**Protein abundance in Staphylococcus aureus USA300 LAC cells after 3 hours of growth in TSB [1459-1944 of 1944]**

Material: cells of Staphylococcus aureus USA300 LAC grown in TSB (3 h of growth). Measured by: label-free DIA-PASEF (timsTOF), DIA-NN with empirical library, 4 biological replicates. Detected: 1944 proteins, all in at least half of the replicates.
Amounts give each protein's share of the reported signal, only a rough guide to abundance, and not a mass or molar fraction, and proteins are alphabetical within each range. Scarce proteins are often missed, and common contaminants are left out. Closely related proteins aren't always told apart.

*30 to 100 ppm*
- arlS (Signal transduction histidine-protein kinase ArlS)
- cap5B (non-specific protein-tyrosine kinase)
- cap5M (Capsular polysaccharide biosynthesis protein Cap5M)
- cobB (NAD-dependent protein deacetylase)
- dltB (Teichoic acid D-alanyltransferase)
- efb (Fibrinogen-binding protein)
- esxC (Type VII secretion system extracellular protein C)
- fbp (Fructose-1,6-bisphosphatase class 3)
- fdhD (Sulfur carrier protein FdhD)
- gntP (Gluconate permease)
- hemA (Glutamyl-tRNA reductase)
- hflX (GTPase HflX)
- holA (DNA polymerase III subunit delta)
- hptS (Sensor protein kinase HptS)
- hssR (Heme response regulator HssR)
- hssS (Heme sensor protein HssS)
- modC (Molybdenum ABC transporter, ATP-binding protein ModC)
- mtlA (Mannitol-specific phosphotransferase enzyme IIA component)
- mtlF (PTS system mannitol-specific EIICB component)
- murP (PTS system MurNAc-GlcNAc-specific EIIBC component)
- nagB (Glucosamine-6-phosphate deaminase)
- narJ (Respiratory nitrate reductase, delta subunit)
- pcp (Pyrrolidone-carboxylate peptidase)
- pheA (Prephenate dehydratase)
- plsY (Glycerol-3-phosphate acyltransferase)
- putA (proline dehydrogenase)
- pxpA (5-oxoprolinase subunit A)
- ribD (Riboflavin biosynthesis protein RibD)
- SAUSA300_0101 (Uncharacterized lipoprotein SAUSA300_0101)
- SAUSA300_0106 (Quinolone resistance protein NorB)
- SAUSA300_0145 (Phosphonate ABC transporter, phosphonate-binding protein)
- SAUSA300_0147 (5' nucleotidase family protein)
- SAUSA300_0208 (Putative maltose ABC transporter, ATP-binding protein)
- SAUSA300_0214 (Xylose isomerase-like TIM barrel domain-containing protein)
- SAUSA300_0222 (Putative membrane protein)
- SAUSA300_0223 (Staphylococcal complement inhibitor)
- SAUSA300_0258 (Transcriptional regulator, GntR family)
- SAUSA300_0316 (ROK family protein)
- SAUSA300_0317 (MurR/RpiR family transcriptional regulator)
- SAUSA300_0326 (Protein-ADP-ribose hydrolase)
- SAUSA300_0339 (Luciferase-like domain-containing protein)
- SAUSA300_0340 (FMN-dependent NADPH-azoreductase)
- SAUSA300_0353 (ABC-2 transporter permease)
- SAUSA300_0413 (Uncharacterized lipoprotein SAUSA300_0413)
- SAUSA300_0542 (Deoxynucleoside kinase family protein)
- SAUSA300_0583 (DUF443 domain-containing protein)
- SAUSA300_0595 (DUF1934 family protein)
- SAUSA300_0603 (Uncharacterized protein)
- SAUSA300_0648 (ABC transporter, permease protein)
- SAUSA300_0651 (CHAP domain family)
- SAUSA300_0661 (DUF1129 family protein)
- SAUSA300_0663 (Putative lipoprotein)
- SAUSA300_0699 (Chorismate binding enzyme domain protein)
- SAUSA300_0714 (Integral membrane protein)
- SAUSA300_0720 (Putative iron compound ABC transporter, ATP-binding protein)
- SAUSA300_0839 (NIF system FeS cluster assembly NifU C-terminal domain-containing protein)
- SAUSA300_0847 (Thioesterase domain-containing protein)
- SAUSA300_0957 (Uncharacterized protein SAUSA300_0957)
- SAUSA300_0980 (Putative membrane protein)
- SAUSA300_0985 (Glutaredoxin domain-containing protein)
- SAUSA300_0987 (Cytochrome D ubiquinol oxidase, subunit II)
- SAUSA300_0998 (Uncharacterized protein)
- SAUSA300_1004 (Uncharacterized protein)
- SAUSA300_1018 (SCP-like extracellular protein)
- SAUSA300_1085 (RNA-binding S4 domain-containing protein)
- SAUSA300_1099 (Uncharacterized protein)
- SAUSA300_1116 (Thiamine diphosphokinase)
- SAUSA300_1214 (Aromatic amino acid beta-eliminating lyase/threonine aldolase domain-containing protein)
- SAUSA300_1220 (DNA-binding response regulator, LuxR family)
- SAUSA300_1225 (Aspartokinase)
- SAUSA300_1372 (Helicase Helix-turn-helix domain-containing protein)
- SAUSA300_1561 (Putative membrane protein)
- SAUSA300_1577 (TPR domain protein)
- SAUSA300_1606 (DUF4930 family protein)
- SAUSA300_1667 (Putative glycerophosphoryl diester phosphodiesterase)
- SAUSA300_1716 (FAD-dependent urate hydroxylase HpyO/Asp monooxygenase CreE-like FAD/NAD(P)-binding domain-containing protein)
- SAUSA300_1858 (Radical SAM core domain-containing protein)
- SAUSA300_1859 (Uncharacterized protein)
- SAUSA300_1938 (Phi77 ORF006-like protein, putative capsid protein)
- SAUSA300_1988 (Delta-hemolysin)
- SAUSA300_2029 (YdbS-like PH domain-containing protein)
- SAUSA300_2042 (HMA domain-containing protein)
- SAUSA300_2103 (ABC transporter, ATP-binding protein)
- SAUSA300_2128 (Putative drug transporter)
- SAUSA300_2137 (Alanine racemase N-terminal domain-containing protein)
- SAUSA300_2167 (Uncharacterized protein)
- SAUSA300_2216 (Transcriptional regulator, MarR family)
- SAUSA300_2232 (Acetyltransferase, GNAT family)
- SAUSA300_2262 (Putative membrane protein)
- SAUSA300_2304 (Putative membrane protein)
- SAUSA300_2310 (Uncharacterized HTH-type transcriptional regulator SAUSA300_2310)
- SAUSA300_2322 (Transcriptional regulator, TetR family)
- SAUSA300_2339 (GAF domain-containing protein)
- SAUSA300_2389 (Quinolone resistance protein NorB)
- SAUSA300_2482 (Uncharacterized protein)
- SAUSA300_2492 (Acetyltransferase)
- SAUSA300_2523 (Uncharacterized protein)
- SAUSA300_2524 (TIGR04197 family type VII secretion effector)
- SAUSA300_2543 (Signal transduction protein TRAP)
- SAUSA300_2548 (Metallo-beta-lactamase domain-containing protein)
- SAUSA300_2553 (precorrin-2 dehydrogenase)
- SAUSA300_2557 (Putative hemin import ATP-binding protein HrtA)
- SAUSA300_2558 (histidine kinase)
- SAUSA300_2576 (Phosphotransferase system, fructose-specific IIABC component)
- SAUSA300_2619 (DNA-directed RNA polymerase subunit delta)
- SAUSA300_2624 (Putative membrane protein)
- SAUSA300_2626 (DinB-like domain-containing protein)
- sbcD (Nuclease SbcCD subunit D)
- scrR (Sucrose operon repressor)
- sdhC (Succinate dehydrogenase, cytochrome b-558 subunit)
- spsA (Signal peptidase I)
- sspA (Serine protease)
- thiM (Hydroxyethylthiazole kinase)
- tyrA (Prephenate dehydrogenase)
- ureB (Urease subunit beta)
- vraB (Putative acetyl-CoA C-acetyltransferase VraB)

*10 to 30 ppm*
- acsA (Putative long chain fatty acid-CoA ligase VraA)
- arcB (Ornithine carbamoyltransferase)
- arcC1 (Carbamate kinase 1)
- arcC2 (Carbamate kinase 2)
- argC (N-acetyl-gamma-glutamyl-phosphate reductase)
- argJ (Arginine biosynthesis bifunctional protein ArgJ)
- aur (Neutral metalloproteinase)
- bioA (Adenosylmethionine-8-amino-7-oxononanoate aminotransferase)
- bioB (Biotin synthase)
- cap5G (Capsular polysaccharide biosynthesis protein Cap5G)
- cap5H (Capsular polysaccharide biosynthesis protein Cap5H)
- cap5I (Capsular polysaccharide biosynthesis protein Cap5I)
- cap5O (Capsular polysaccharide biosynthesis protein Cap5O)
- crtM (4,4'-diapophytoene synthase)
- crtQ (4,4'-diaponeurosporenoate glycosyltransferase)
- ctaA (Heme A synthase)
- ctaB (Protoheme IX farnesyltransferase)
- emp (Extracellular matrix protein-binding protein emp)
- fnbA (Fibronectin-binding protein A)
- ggt (Glutathione hydrolase proenzyme)
- glvC (PTS system, arbutin-like IIBC component)
- gntK (Gluconate kinase)
- gntR (Gluconate operon transcriptional repressor)
- hisA (1-(5-phosphoribosyl)-5-[(5-phosphoribosylamino)methylideneamino] imidazole-4-carboxamide isomerase)
- hisD (Histidinol dehydrogenase)
- hrcA (Heat-inducible transcription repressor HrcA)
- hutI (Imidazolonepropionase)
- hutU (Urocanate hydratase)
- kdpE (DNA-binding response regulator, KdpE)
- lacD (Tagatose 1,6-diphosphate aldolase)
- lacG (6-phospho-beta-galactosidase)
- leuA (2-isopropylmalate synthase)
- leuB (3-isopropylmalate dehydrogenase)
- leuC (3-isopropylmalate dehydratase large subunit)
- leuD (3-isopropylmalate dehydratase small subunit)
- lip (triacylglycerol lipase)
- lpl3 (Uncharacterized lipoprotein SAUSA300_0415)
- lrgA (Antiholin-like protein LrgA)
- lukS-PV (Panton-Valentine leukocidin, LukS-PV)
- lytM (Glycyl-glycine endopeptidase LytM)
- malR (Maltose operon transcriptional repressor)
- menH (Putative 2-succinyl-6-hydroxy-2,4-cyclohexadiene-1-carboxylate synthase)
- mnhG1 (Na(+)/H(+) antiporter subunit G1)
- mntH (Divalent metal cation transporter MntH)
- moaD (Molybdopterin synthase sulfur carrier subunit)
- mobB (Molybdopterin-guanine dinucleotide biosynthesis protein B)
- mraY (Phospho-N-acetylmuramoyl-pentapeptide-transferase)
- mroQ (Membrane-embedded CAAX protease MroQ)
- mupG (6-phospho-N-acetylmuramidase)
- nikB (Nickel import system permease protein NikB)
- nikD (Nickel import system ATP-binding protein NikD)
- nikE (Nickel import system ATP-binding protein NikE)
- nrdD (Anaerobic ribonucleotide reductase, large subunit)
- nrdI (Protein NrdI)
- oppB (Oligopeptide ABC transporter, permease protein)
- opuCb (Glycine betaine/carnitine/choline ABC transporter)
- opuCc (Glycine betaine/carnitine/choline ABC transporter)
- pflA (Pyruvate formate-lyase-activating enzyme)
- phoU (Phosphate-specific transport system accessory protein PhoU)
- pstS (Phosphate-binding protein PstS)
- queG (Epoxyqueuosine reductase)
- rbsD (D-ribose pyranase)
- recO (DNA repair protein RecO)
- recU (Holliday junction resolvase RecU)
- ribE (Riboflavin synthase)
- rimI ([Ribosomal protein bS18]-alanine N-acetyltransferase)
- rnpA (Ribonuclease P protein component)
- rpsN (Small ribosomal subunit protein uS14A)
- rsgA (Small ribosomal subunit biogenesis GTPase RsgA)
- sarX (HTH-type transcriptional regulator SarX)
- SAUSA300_0039 (DUF927 domain-containing protein)
- SAUSA300_0055 (Alcohol dehydrogenase, zinc-containing)
- SAUSA300_0073 (Peptide ABC transporter, peptide-binding protein)
- SAUSA300_0084 (Persulfide-sensing transcriptional repressor CstR)
- SAUSA300_0090 (TfoX N-terminal domain-containing protein)
- SAUSA300_0095 (Transcriptional regulator, LysR family domain protein)
- SAUSA300_0103 (Uncharacterized lipoprotein SAUSA300_0103)
- SAUSA300_0104 (Transcriptional regulator, AraC family)
- SAUSA300_0108 (Antigen, 67 kDa)
- SAUSA300_0119 (Ornithine cyclodeaminase)
- SAUSA300_0122 (Siderophore biosynthesis protein, IucA/IucC family)
- SAUSA300_0123 (Siderophore biosynthesis protein, IucC family)
- SAUSA300_0182 (4'-phosphopantetheinyl transferase superfamily protein)
- SAUSA300_0195 (RpiR family transcriptional regulator)
- SAUSA300_0197 (Sce7726 family protein)
- SAUSA300_0199 (RES domain-containing protein)
- SAUSA300_0201 (Peptide ABC transporter, permease protein)
- SAUSA300_0202 (Peptide ABC transporter, permease protein)
- SAUSA300_0205 (Uncharacterized protein SAUSA300_0205)
- SAUSA300_0207 (lysostaphin)
- SAUSA300_0209 (Maltodextrin-binding protein)
- SAUSA300_0212 (Oxidoreductase, Gfo/Idh/MocA family)
- SAUSA300_0213 (Oxidoreductase, Gfo/Idh/MocA family)
- SAUSA300_0219 (Putative iron compound A C transporter, iron compound-binding protein)
- SAUSA300_0225 (Probable acetyl-CoA acyltransferase)
- SAUSA300_0236 (PTS system, IIBC components)
- SAUSA300_0237 (Inosine-uridine preferring nucleoside hydrolase)
- SAUSA300_0240 (PTS system, galactitol-specific enzyme II, B component)
- SAUSA300_0265 (Putative ribose operon repressor)
- SAUSA300_0269 (Choloylglycine hydrolase family protein)
- SAUSA300_0273 (Putative membrane protein)
- SAUSA300_0280 (ESAT-6 secretion machinery protein EssA)
- SAUSA300_0291 (Putative membrane protein)
- SAUSA300_0294 (TIGR01741 family protein)
- SAUSA300_0322 (NADH-dependent flavin oxidoreductase, Oye family)
- SAUSA300_0324 (Luciferase-like domain-containing protein)
- SAUSA300_0327 (Deacetylase sirtuin-type domain-containing protein)
- SAUSA300_0333 (Transcriptional antiterminator, BglG family)
- SAUSA300_0334 (Transcriptional regulator, MarR family)
- SAUSA300_0341 (Putative membrane protein)
- SAUSA300_0390 (Phage protein)
- SAUSA300_0393 (DUF1304 domain-containing protein)
- SAUSA300_0416 (Uncharacterized lipoprotein SAUSA300_0416)
- SAUSA300_0417 (Uncharacterized lipoprotein SAUSA300_0417)
- SAUSA300_0418 (Uncharacterized lipoprotein SAUSA300_0418)
- SAUSA300_0458 (Orn/Lys/Arg decarboxylase)
- SAUSA300_0464 (Methyltransferase)
- SAUSA300_0471 (Veg protein)
- SAUSA300_0482 (Polysaccharide biosynthesis protein)
- SAUSA300_0564 (YwdI family protein)
- SAUSA300_0575 (UPF0741 protein SAUSA300_0575)
- SAUSA300_0577 (Putative transcriptional regulator)
- SAUSA300_0622 (Putative membrane protein)
- SAUSA300_0640 (Putative membrane protein)
- SAUSA300_0656 (DUF985 domain-containing protein)
- SAUSA300_0670 (ABC transporter, ATP-binding protein, MsbA family)
- SAUSA300_0671 (ABC transporter, ATP-binding protein, MsbA family)
- SAUSA300_0780 (Orthopoxovirus protein, PF05708 family)
- SAUSA300_0794 (Toprim domain protein)
- SAUSA300_0809 (Putative DNA primase)
- SAUSA300_0826 (DUF72 domain-containing protein)
- SAUSA300_0878 (Transcriptional regulator, LysR family)
- SAUSA300_0914 (Sodium:alanine symporter family protein)
- SAUSA300_0979 (Thiamine ABC transporter permease)
- SAUSA300_1017 (DUF420 domain-containing protein)
- SAUSA300_1019 (YlbF family regulator)
- SAUSA300_1069 (Noncanonical pyrimidine nucleotidase, YjjG family)
- SAUSA300_1135 (Putative membrane protein)
- SAUSA300_1186 (YlbF family regulator)
- SAUSA300_1213 (LSM domain protein)
- SAUSA300_1219 (histidine kinase)
- SAUSA300_1224 (Uncharacterized protein)
- SAUSA300_1236 (CAP domain-containing protein)
- SAUSA300_1241 (DUF1453 family protein)
- SAUSA300_1271 (Hydrolase-related protein)
- SAUSA300_1296 (DUF1033 family protein)
- SAUSA300_1298 (Putative XpaC protein)
- SAUSA300_1314 (UPF0346 protein SAUSA300_1314)
- SAUSA300_1373 (Ferredoxin)
- SAUSA300_1376 (Putative lipoprotein)
- SAUSA300_1424 (Conserved hypothetical phage protein)
- SAUSA300_1479 (Transposon-related protein)
- SAUSA300_1565 (Putative urea amidolyase)
- SAUSA300_1693 (Metallo-beta-lactamase domain-containing protein)
- SAUSA300_1695 (Aminoglycoside phosphotransferase domain-containing protein)
- SAUSA300_1707 (Methyltransferase domain-containing protein)
- SAUSA300_1721 (Staphylococcal protein)
- SAUSA300_1733 (Peptidase S9 prolyl oligopeptidase catalytic domain-containing protein)
- SAUSA300_1734 (Uncharacterized protein)
- SAUSA300_1744 (Uncharacterized protein)
- SAUSA300_1799 (histidine kinase)
- SAUSA300_1803 (Staphylococcal protein)
- SAUSA300_1857 (Cytosolic protein)
- SAUSA300_1875 (Exonuclease)
- SAUSA300_1891 (NETI motif-containing protein)
- SAUSA300_1903 (YolD-like family protein)
- SAUSA300_1907 (DUF1700 domain-containing protein)
- SAUSA300_1937 (Phi77 ORF045-like protein)
- SAUSA300_1960 (Putative phage-related DNA recombination protein)
- SAUSA300_1967 (Conserved hypothetical phage protein)
- SAUSA300_1977 (Class I SAM-dependent methyltransferase)
- SAUSA300_1993 (Kinase, pfkB family)
- SAUSA300_2020 (Protein SprT-like)
- SAUSA300_2099 (Cation efflux family protein)
- SAUSA300_2106 (Putative transcriptional regulator)
- SAUSA300_2218 (Staphylococcal accessory regulator)
- SAUSA300_2256 (Putative N-acetylmuramoyl-L-alanine amidase)
- SAUSA300_2279 (LysR family regulatory protein)
- SAUSA300_2318 (Acetyltransferase, GNAT family)
- SAUSA300_2324 (protein-N(pi)-phosphohistidine--sucrose phosphotransferase)
- SAUSA300_2336 (Transcriptional regulator, MerR family)
- SAUSA300_2344 (uroporphyrinogen-III C-methyltransferase)
- SAUSA300_2348 (Uncharacterized protein)
- SAUSA300_2349 (Formate/nitrite transporter family protein)
- SAUSA300_2355 (Putative lipoprotein)
- SAUSA300_2380 (AraC effector-binding domain-containing protein)
- SAUSA300_2382 (Calcineurin-like phosphoesterase domain-containing protein)
- SAUSA300_2408 (Metal-staphylopine import system ATP-binding protein CntD)
- SAUSA300_2412 (Staphylopine dehydrogenase CntM)
- SAUSA300_2415 (Genomic island nu Sa alpha2)
- SAUSA300_2449 (Putative transporter)
- SAUSA300_2457 (Phospholipase/carboxylesterase family protein)
- SAUSA300_2458 (Glyoxylase family protein)
- SAUSA300_2489 (Antibiotic transport-associated protein-like protein)
- SAUSA300_2490 (Regulatory protein, TetR family)
- SAUSA300_2509 (Transcriptional regulator, TetR family)
- SAUSA300_2527 (Uncharacterized protein)
- SAUSA300_2531 (Hydrolase, CocE/NonD family)
- SAUSA300_2538 (Amino acid permease family protein)
- SAUSA300_2555 (Glutathione peroxidase)
- SAUSA300_2556 (ABC transporter protein)
- SAUSA300_2590 (Flavin reductase like domain-containing protein)
- SAUSA300_2595 (Acetyltransferase, GNAT family)
- SAUSA300_2616 (Cobalt transport family protein)
- SAUSA300_2625 (Transcriptional regulator, PadR family)
- SAUSA300_2637 (Uncharacterized protein)
- SAUSA300_2640 (Putative transcriptional regulator)
- scn (Staphylococcal complement inhibitor)
- sdaAA (L-serine dehydratase)
- sdrC (Serine-aspartate repeat-containing protein C)
- secY2 (Accessory Sec system protein translocase subunit SecY2)
- sek (Staphylococcal enterotoxin K)
- seq (Staphylococcal enterotoxin Q)
- sgtA (Probable transglycosylase)
- tcaB (Bcr/CflA family efflux transporter)
- tmcAL (tRNA(Met) cytidine acetate ligase)
- treR (Trehalose operon repressor)
- uhpT (Hexose phosphate transport protein)
- ureD (Urease accessory protein UreD)
- ureF (Urease accessory protein UreF)
- ybeY (Endoribonuclease YbeY)

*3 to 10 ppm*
- acuA (Acetoin utilization protein AcuA)
- acuC (Acetoin utilization protein AcuC)
- acyP (Acylphosphatase)
- alr2 (Alanine racemase)
- arcA (Arginine deiminase)
- argH (Argininosuccinate lyase)
- bioD (ATP-dependent dethiobiotin synthetase BioD)
- cap5A (Capsular polysaccharide biosynthesis protein Cap5A)
- cap5C (Tyrosine-protein phosphatase)
- cap5F (Capsular polysaccharide biosynthesis protein Cap5F)
- cap5L (Capsular polysaccharide biosynthesis protein Cap5L)
- cap5N (Capsular polysaccharide biosynthesis protein Cap5N)
- cobI (Transporter, CorA family)
- crtO (Glycosyl-4,4'-diaponeurosporenoate acyltransferase)
- dut (dUTP diphosphatase)
- ebh (Extracellular matrix-binding protein ebh)
- entB (Isochorismatase)
- epiD (Lantibiotic epidermin biosynthesis protein EpiD)
- fadD (Acyl-CoA dehydrogenase FadD)
- fadE (Putative long chain fatty acid-CoA ligase VraA)
- fmhA (Aminoacyltransferase FemA)
- fosB (Metallothiol transferase FosB)
- glpQ (Glycerophosphoryl diester phosphodiesterase)
- hisB (Imidazoleglycerol-phosphate dehydratase)
- hisH (Imidazole glycerol phosphate synthase subunit HisH)
- hisZ (ATP phosphoribosyltransferase regulatory subunit)
- int (Integrase)
- kdpD (histidine kinase)
- lacA (Galactose-6-phosphate isomerase subunit LacA)
- lacB (Galactose-6-phosphate isomerase subunit LacB)
- lacE (PTS system lactose-specific EIICB component)
- mepA (Multidrug export protein MepA)
- mutY (Adenine DNA glycosylase)
- nanA (N-acetylneuraminate lyase)
- nhaC (Na+/H+ antiporter NhaC)
- nikC (Nickel import system permease protein NikC)
- nirR (Nitrite reductase transcriptional regulator NirR)
- norG (HTH-type transcriptional regulator NorG)
- opuCd (Glycine betaine/carnitine/choline transport system permease)
- pabA (Para-aminobenzoate synthase, glutamine amidotransferase, component II)
- phnC (Phosphonates import ATP-binding protein PhnC)
- plc (1-phosphatidylinositol phosphodiesterase)
- psuG (Pseudouridine-5'-phosphate glycosidase)
- rpsZ (Small ribosomal subunit protein uS14B)
- sak (Staphylokinase)
- SAUSA300_0040 (Uncharacterized protein)
- SAUSA300_0094 (DUF4865 family protein)
- SAUSA300_0096 (Uncharacterized protein)
- SAUSA300_0125 (Pyridoxal-dependent decarboxylase)
- SAUSA300_0180 (Integral membrane protein LmrP)
- SAUSA300_0226 (enoyl-CoA hydratase)
- SAUSA300_0232 (DUF488 domain-containing protein)
- SAUSA300_0261 (Methyltransferase domain-containing protein)
- SAUSA300_0272 (ABC-2 type transporter transmembrane domain-containing protein)
- SAUSA300_0296 (TIGR01741 family protein)
- SAUSA300_0302 (TIGR01741 family protein)
- SAUSA300_0331 (Uncharacterized protein)
- SAUSA300_0338 (Glyoxalase family protein)
- SAUSA300_0345 (Deferrochelatase)
- SAUSA300_0351 (Putative membrane protein)
- SAUSA300_0358 (Putative 5-methyltetrahydrofolate--homocysteine methyltransferase)
- SAUSA300_0360 (homocysteine desulfhydrase)
- SAUSA300_0411 (Uncharacterized lipoprotein SAUSA300_0411)
- SAUSA300_0424 (Putative cobalamin synthesis protein)
- SAUSA300_0559 (Putative long chain fatty acid-CoA ligase VraA)
- SAUSA300_0561 (Protein VraC)
- SAUSA300_0676 (Anion transporter family protein)
- SAUSA300_0723 (GrpB family protein)
- SAUSA300_0754 (DUF4887 domain-containing protein)
- SAUSA300_0779 (Phage protein)
- SAUSA300_0804 (Putative transcriptional regulator)
- SAUSA300_0924 (Sodium transport family protein)
- SAUSA300_0931 (DUF2187 domain-containing protein)
- SAUSA300_1021 (UPF0298 protein SAUSA300_1021)
- SAUSA300_1052 (Fibrinogen-binding protein)
- SAUSA300_1067 (Antibacterial protein)
- SAUSA300_1141 (Aminoacyltransferase FemA)
- SAUSA300_1286 (Aspartokinase)
- SAUSA300_1339 (DUF1798 family protein)
- SAUSA300_1407 (Phi SLT ORF 145-like protein, phage transcriptional regulator)
- SAUSA300_1432 (PhiSLT ORF78-like protein)
- SAUSA300_1438 (PhiSLT ORF401-like protein, integrase)
- SAUSA300_1486 (Conjugal transfer protein)
- SAUSA300_1489 (DUF961 domain-containing protein)
- SAUSA300_1550 (Methyltransferase domain-containing protein)
- SAUSA300_1723 (Staphylococcal protein)
- SAUSA300_1739 (Excalibur calcium-binding domain-containing protein)
- SAUSA300_1771 (DUF1828 domain-containing protein)
- SAUSA300_1789 (DUF3267 domain-containing protein)
- SAUSA300_1851 (Putative membrane protein)
- SAUSA300_1861 (UPF0435 protein SAUSA300_1861)
- SAUSA300_1930 (lysostaphin)
- SAUSA300_1932 (Conserved hypothetical phage protein)
- SAUSA300_1952 (PhiPV083 ORF027-like protein)
- SAUSA300_1954 (PhiPVL ORF050-like protein)
- SAUSA300_1961 (PhiPVL ORF41-like protein)
- SAUSA300_2080 (Uncharacterized protein)
- SAUSA300_2135 (Iron compound ABC transporter, permease protein)
- SAUSA300_2160 (Transcriptional regulator, MerR family)
- SAUSA300_2162 (lysostaphin)
- SAUSA300_2207 (Xanthine/uracil permease family protein)
- SAUSA300_2294 (Thioesterase)
- SAUSA300_2374 (ABC transporter, ATP-binding/permease protein)
- SAUSA300_2375 (ABC transporter, ATP-binding/permease protein)
- SAUSA300_2406 (Putative transporter)
- SAUSA300_2413 (D-histidine (S)-2-aminobutanoyltransferase CntL)
- SAUSA300_2424 (Uncharacterized protein SAUSA300_2424)
- SAUSA300_2436 (Putative cell wall surface anchor family protein)
- SAUSA300_2465 (ABC transporter, ATP-binding protein)
- SAUSA300_2474 (Thioredoxin domain-containing protein)
- SAUSA300_2519 (Putative cobalamin synthesis protein)
- SAUSA300_2560 (Uncharacterized protein)
- SAUSA300_2575 (Transcriptional antiterminator, BglG family)
- SAUSA300_2614 (Putative lipoprotein)
- SAUSA300_2615 (Uncharacterized protein)
- SAUSA300_2633 (Putative hemin import ATP-binding protein HrtA)
- sbnC (Siderophore biosynthesis protein, IucC family)
- sceD (Probable transglycosylase SceD)
- secE (Protein translocase subunit SecE)
- splF (Serine protease SplF)
- trpB (Tryptophan synthase beta chain)
- trpD (Anthranilate phosphoribosyltransferase)
- trpE (Anthranilate synthase component 1)
- ureA (Urease subunit gamma)

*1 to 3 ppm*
- arcR (HTH-type transcriptional regulator ArcR)
- atpE (ATP synthase subunit c)
- lacF (PTS system lactose-specific EIIA component)
- narI (Respiratory nitrate reductase, gamma subunit)
- pcrB (Heptaprenylglyceryl phosphate synthase)
- putP (Sodium/proline symporter)
- rpmG1 (Large ribosomal subunit protein bL33A)
- SAUSA300_0127 (Uncharacterized protein)
- SAUSA300_0301 (TIGR01741 family protein)
- SAUSA300_0330 (Ascorbate-specific PTS system EIIC component)
- SAUSA300_0359 (cysteine-S-conjugate beta-lyase)
- SAUSA300_0410 (Uncharacterized lipoprotein SAUSA300_0410)
- SAUSA300_1396 (PhiSLT ORF151-like protein, major tail protein)
- SAUSA300_1944 (Phi77 ORF026-like protein, putative phage transcriptional activator)
- SAUSA300_1966 (Phi77 ORF014-like protein, phage anti-repressor protein)
- SAUSA300_2420 (DUF1433 domain-containing protein)
- SAUSA300_2530 (Transcriptional regulator, TetR family)
- sdrH (Serine-aspartate repeat family protein, SdrH)
- splB (Serine protease SplB)
- sspC (Staphostatin B)

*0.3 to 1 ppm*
- SAUSA300_0300 (TIGR01741 family protein)
- SAUSA300_0414 (Uncharacterized lipoprotein SAUSA300_0414)
- SAUSA300_0909 (RNA pseudouridylate synthase)
- SAUSA300_1446 (Cytosolic protein)
- SAUSA300_1934 (Phi77 ORF020-like protein, phage major tail protein)